# Ig-like domain-containing protein (A0A3Q1N3I9), Bos taurus

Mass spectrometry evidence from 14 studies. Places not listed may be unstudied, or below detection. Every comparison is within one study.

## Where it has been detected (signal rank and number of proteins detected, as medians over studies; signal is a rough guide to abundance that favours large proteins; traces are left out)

• foodcrust [#8 of 230 (1 study)]
• milk (Bos mutus with Bos taurus) [#27 of 410 (1 study)]
• milk [#32 of 410 (1 study)]
• corpus luteum [#99 of 1700 (1 study)]
• submandibular gland [#260 of 3100 (1 study)]
• skeletal muscle [#160 of 250 (1 study)]
• longissimus thoracis muscle [#280 of 600 (1 study)]
• sperm [#770 of 1700 (1 study)]
• rumen epithelium [#1200 of 3000 (1 study)]

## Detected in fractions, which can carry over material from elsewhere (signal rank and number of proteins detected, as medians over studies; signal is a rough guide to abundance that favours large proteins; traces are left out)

• milk, extracellular vesicles [#10 of 490 (1 study)]
• infant formula, extracellular vesicles [#29 of 480 (1 study)]
• uterine fluid, extracellular vesicles [#54 of 1600 (2 studies, 15 to 93)]
• bone, guanidine HCl extract [#46 of 620 (1 study)]
• bone, hydroxylamine extract of residue [#49 of 290 (1 study)]
• seminal plasma, extracellular vesicles [#350 of 1800 (1 study)]
• heart, mitochondria [#1000 of 3500 (1 study)]